**Human U937 cells after 3 h of necroptotic stimulation versus untreated cells**

U937 human myeloid cells were treated with TNF, a Smac mimetic and the pan-caspase inhibitor IDN-6556 (emricasan). The Smac mimetic antagonises IAP proteins, which lets TNF trigger cell death. Blocking caspases diverts that death from apoptosis to necroptosis, a lytic form of cell death that runs through RIPK1, RIPK3 and MLKL. Whole-cell proteomes were compared with untreated cells at the same time.

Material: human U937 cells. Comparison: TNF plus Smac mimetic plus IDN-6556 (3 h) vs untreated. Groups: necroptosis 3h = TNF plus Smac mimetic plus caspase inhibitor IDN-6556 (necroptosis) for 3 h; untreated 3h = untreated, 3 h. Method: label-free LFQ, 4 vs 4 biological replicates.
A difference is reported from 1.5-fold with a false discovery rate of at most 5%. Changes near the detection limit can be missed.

Of 4546 proteins compared, none was higher and 1 lower in “necroptosis 3h” than in “untreated 3h”.

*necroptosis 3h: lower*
gene	fold	same_direction_in	q
MRC2	3.8-fold	3/3	0.008

Three hours into necroptosis, C-type mannose receptor 2 (MRC2), a membrane receptor, is lower in whole cells than in untreated cells. A loss from cells of this kind would be consistent with the receptor being shed or released from the cell surface.